# Ryr3 (Ryanodine receptor 3), Mus musculus

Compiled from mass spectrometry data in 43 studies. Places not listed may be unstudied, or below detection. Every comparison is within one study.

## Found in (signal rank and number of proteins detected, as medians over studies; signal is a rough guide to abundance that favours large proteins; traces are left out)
- rod photoreceptors	rank 270 of 1100 (1 study)
- gonadal white adipocytes	rank 1200 of 7600 (1 study)
- calvarial osteoblasts	rank 1000 of 4800 (1 study)
- cortical GFP-negative cells	rank 1000 of 3900 (2 studies, 800 to 1200)
- neural stem cells	rank 1000 of 3400 (1 study)
- preCFU-E bone marrow progenitors	rank 1500 of 4400 (1 study)
- cortical cultures	rank 2400 of 4200 (1 study)
- right ventricle	rank 2600 of 4900 (1 study)
- striatum	rank 3500 of 7200 (4 studies, 980 to 4500)
- hippocampus	rank 3400 of 6500 (11 studies, middle half 2600 to 4200)
- brain	rank 3700 of 7700 (4 studies, 3500 to 5800)
- cerebellum	rank 3300 of 6000 (1 study)
- skeletal muscle	rank 3300 of 5900 (2 studies, 1400 to 5300)
- embryonic fibroblasts	rank 3500 of 6500 (3 studies, 2000 to 4200)
- left ventricle	rank 3300 of 5200 (2 studies, 2700 to 3900)
- cortex	rank 3900 of 6700 (1 study)
- pluripotent stem cells	rank 4300 of 7000 (1 study)
- cerebral cortex	rank 4400 of 7200 (3 studies, 3000 to 4800)
- cortical neurons	rank 4300 of 6900 (1 study)
- thalamus	rank 5400 of 8800 (1 study)

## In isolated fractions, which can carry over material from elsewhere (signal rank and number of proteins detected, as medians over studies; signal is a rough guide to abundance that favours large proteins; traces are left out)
- prefrontal cortex, synaptic membranes	rank 510 of 3100 (1 study)
- hippocampus, synaptic membranes	rank 510 of 2900 (1 study)
- cerebellum, synaptic membranes	rank 630 of 3000 (1 study)
- striatum, synaptic membranes	rank 670 of 3000 (1 study)
- inferior colliculus, synaptosome-enriched P2 fraction	rank 1100 of 4700 (1 study)
- cerebral cortex, synaptoneurosomes	rank 2600 of 8600 (1 study)

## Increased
- liver-specific Uox knockout vs control, in kidney of mice with hepatocyte-specific Uox deletion and control mice: 1.8× (n=6)
- HCC recurrence vs no recurrence, in distant normal liver tissue of mice with hepatocellular carcinoma: 2.3× (n=7)
- CAG-TFAM overexpression vs control, in skeletal muscle of C57BL/6N mice: 4.3× (n=4)

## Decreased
- chronic hypoxia added to high-fat diet and L-NAME vs high-fat diet and L-NAME alone, in right ventricle of adult mice: 1.6× (n=5)

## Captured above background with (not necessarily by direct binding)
- Anxa1-Cre APEX2 pull-down vs Cre-negative control, Lrrk2 G2019S vehicle, in streptavidin pull-downs of APEX2-biotinylated proteins from the substantia nigra pars compacta of adult mice with Anxa1-Cre-targeted dopamine neurons: quantified only in G2019S vehicle (n=3)

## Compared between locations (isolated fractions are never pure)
- GFP-positive interneurons vs GFP-negative cells, both sham, in Mus musculus: 3.6× lower (n=6)